# Arabidopsis thaliana Tubulin-folding cofactor B (TFCB)

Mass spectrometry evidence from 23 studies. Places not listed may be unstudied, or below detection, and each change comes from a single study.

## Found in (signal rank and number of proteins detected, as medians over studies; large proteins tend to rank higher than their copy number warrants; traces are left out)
  cell suspension culture	rank 1500 of 4800 (1 study)
  root	rank 2200 of 6600 (3 studies, 2000 to 2300)
  seedling	rank 2000 of 5400 (9 studies, middle half 1700 to 2900)
  mature pollen	rank 1700 of 3700 (1 study)
  whole plant	rank 2600 of 7700 (2 studies, 2000 to 3100)
  shoot	rank 2400 of 6000 (3 studies, 2300 to 3000)
  cultured cells	rank 2000 of 3500 (3 studies, 1000 to 3300)
  leaf	rank 2500 of 4000 (2 studies)
  seed	rank 4400 of 7800 (1 study)

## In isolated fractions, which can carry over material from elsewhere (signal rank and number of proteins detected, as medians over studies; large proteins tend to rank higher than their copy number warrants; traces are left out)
  cell suspension culture, soluble fraction	rank 740 of 6000 (1 study)

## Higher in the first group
  seeds of Arabidopsis thaliana accession Cvi-0 | imbibed (48 h) vs after-ripened seeds, monosomal fraction | 2.3× (n=3)
  Arabidopsis thaliana Col-0 plants | nitrogen starvation vs control with nitrogen | 1.5× (n=4)
  Arabidopsis thaliana plants | nitrogen starvation vs control with nitrogen, in atg5 knockout | 2.2× (n=4)
  Arabidopsis thaliana plants | carbon starvation vs control with carbon, in atg7 knockout | 1.6× (n=4)

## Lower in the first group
  whole seedlings of Arabidopsis thaliana Col-0 grown 3 days in the dark | 72 h white light vs 0 h (etiolated) | 1.7× (n=3)